Lipids of the cerebral cortex in aged C57BL/6N mice (reversed-phase negative mode) (rows 1–142 of 284)

The cerebral cortex was dissected from perfused 92-week-old male and female wild-type C57BL/6N mice, and lipids were measured by reversed-phase chromatography with negative-mode mass spectrometry. Negative mode favours free fatty acids and acidic or ethanolamine phospholipids over choline lipids.

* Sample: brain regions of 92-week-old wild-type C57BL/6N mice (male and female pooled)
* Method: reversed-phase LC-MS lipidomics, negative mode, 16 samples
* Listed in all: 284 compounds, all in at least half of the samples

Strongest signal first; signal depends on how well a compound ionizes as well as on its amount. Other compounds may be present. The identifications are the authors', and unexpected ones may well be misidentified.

1. FA 18:0
2. Arachidonic acid
3. PE 18:0_22:6
4. PS 18:0_22:6
5. PE O-40:7
6. PI 18:0_20:4
7. PE 18:0_20:4
8. Docosahexaenoic acid
9. GlcCer 18:1;O2/24:1
10. PE O-36:3 or PE P-36:2
11. Cer 36:1;O2
12. PE O-41:2 or PE P-41:1
13. PC 34:1
14. PE 18:0_18:1
15. PE P-36:1 or PE O-36:2
16. PE O-38:3 or PE P-38:2
17. PS 18:0_18:1
18. PE O-38:6 or PE P-38:5
19. PE O-40:8 or PE P-40:7
20. PE P-38:4 or PE O-38:5
21. PE P-34:1 or PE O-34:2
22. PI 16:0_20:4
23. PE 16:0_18:1
24. PE O-40:6 or PE P-40:5
25. PE O-38:2 or PE P-38:1
26. PE 18:1_18:1
27. PE 18:0_22:4
28. PE 18:1_20:4
29. PI 18:1_20:4
30. PE 18:1_22:6
31. PC 38:6
32. PE O-38:5 or PE P-38:4
33. PC 36:4
34. FA 22:4
35. FA 20:1
36. GlcCer 18:1;O2/22:0
37. PS 18:0_20:4
38. PS 18:1_18:1
39. Cer 42:2;O2
40. PE O-36:5 or PE P-36:4
41. PG 16:0_18:1
42. PI 16:0_18:1
43. PC 38:4
44. Linoleic acid
45. Cer 38:1;O2
46. PI 18:0_22:6
47. GlcCer 41:1;O2
48. PC 36:2
49. Margaric acid
50. PI 16:0_22:6
51. SM 42:2;O2
52. PC 34:2
53. Palmitoleic acid
54. PE 22:4_22:6
55. Dihomo-gamma-linolenic acid
56. PI 16:0_20:1
57. PG 22:6_22:6
58. LPE 20:4
59. PI 18:0_22:4
60. PE O-34:1 or PE P-34:0
61. Arachidic acid
62. FA 24:0
63. PS 16:0_18:1
64. PE O-18:0_20:4
65. PE O-16:0_20:4
66. PE O-16:0_18:1
67. GlcCer 38:1;O2
68. PE 18:0_20:1
69. PE O-39:7 or PE P-39:6
70. PE 16:0_22:4
71. PE 18:1_20:2 or PE 20:1_18:2
72. PE P-40:5 or PE O-40:6
73. PE O-40:3 or PE P-40:2
74. Nervonic acid
75. LPE 22:4
76. OxPS 18:0_20:5+3O
77. Erucic acid
78. Behenic acid
79. PE 18:1_20:1
80. PG 16:0_16:0
81. Cer 34:1;O2
82. PE P-38:3 or PE O-38:4
83. Cer 40:1;O2
84. PE O-18:0_22:4
85. PE O-16:0_22:4
86. PG 16:0_20:4
87. PE O-18:0_18:1
88. PE 18:0_22:5
89. PS 22:6_22:6
90. PG 18:0_20:4
91. PE O-42:7 or PE P-42:6
92. Pentadecylic acid
93. PE 20:1_20:4
94. PE O-40:7 or PE P-40:6
95. FA 20:2
96. PS 18:0_20:3
97. PE O-34:3 or PE P-34:2
98. Cholesterol sulfate
99. PS 16:0_22:5
100. PE O-36:2 or PE P-36:1
101. SM 38:1;O2
102. LPI 18:0
103. FA 20:3
104. PE 16:0_16:0
105. SM 36:2;O2
106. FA 23:0
107. PC O-34:1
108. Lauric acid
109. GlcCer 34:2;O2
110. PE O-42:6 or PE P-42:5
111. PE O-18:0_20:1
112. PE O-40:2 or PE P-40:1
113. PE 20:0_20:4
114. PE O-42:5 or PE P-42:4
115. PE O-32:1 or PE P-32:0
116. PE 17:0_22:6
117. PS 18:0_22:5
118. PI 16:0_16:0
119. PE O-35:2 or PE P-35:1
120. FA 22:5
121. PE O-40:5 or PE P-40:4
122. PE O-38:4 or PE P-38:3
123. PE O-40:9 or PE P-40:8
124. FA 9:0
125. PE P-40:4 or PE O-40:5
126. PS 18:0_20:1
127. PE 34:2
128. PI 18:1_22:6
129. PS 40:7
130. FA 17:1
131. PE O-38:7 or PE P-38:6
132. FA 19:0
133. PE O-39:5 or PE P-39:4
134. PG 18:0_18:1
135. PE 18:2_20:4
136. PC 38:2
137. Cerotic acid
138. PE O-37:5 or PE P-37:4
139. OxPE 18:1_20:3+1O
140. PE O-42:8 or PE P-42:7
141. PC 40:4
142. FA 24:4

Free stearic acid and arachidonic acid lead, followed by phospholipids carrying these chains, such as PE 18:0_22:6, PS 18:0_22:6 and PI 18:0_20:4, all typical of neuronal membranes, and by free docosahexaenoic acid. Many ether-linked PE species, including plasmalogens, are prominent. Free fatty acids rise quickly after death, so their levels partly depend on how fast tissue was frozen.